**BT_3355, Putative auxin-regulated protein, Bacteroides thetaiotaomicron [Q8A2F0]**

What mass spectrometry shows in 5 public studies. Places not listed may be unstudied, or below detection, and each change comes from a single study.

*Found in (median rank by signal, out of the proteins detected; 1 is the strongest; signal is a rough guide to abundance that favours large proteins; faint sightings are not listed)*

- cultured cells (Bacteroides thetaiotaomicron with Agathobacter rectalis) — no. 820 of 2000 (1 study)
- cultured cells — no. 900 of 1900 (4 studies, 560 to 1200)

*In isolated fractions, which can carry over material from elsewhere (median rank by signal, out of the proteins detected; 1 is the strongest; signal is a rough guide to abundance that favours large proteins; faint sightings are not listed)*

- cultured cells, membranes — no. 520 of 3200 (1 study)

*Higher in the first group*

- mucin vs glucose as sole carbon source — Bacteroides thetaiotaomicron VPI-5482 cultures in minimal medium — 4x (n=3)
- soy protein vs glucose as sole carbon source — Bacteroides thetaiotaomicron VPI-5482 cultures in minimal medium — 3.6x (n=3)
- yeast protein vs glucose as sole carbon source — Bacteroides thetaiotaomicron VPI-5482 cultures in minimal medium — 4.7x (n=3)

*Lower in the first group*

- egg-white protein vs yeast protein as sole carbon source — Bacteroides thetaiotaomicron VPI-5482 cultures in minimal medium — 2.1x (n=4)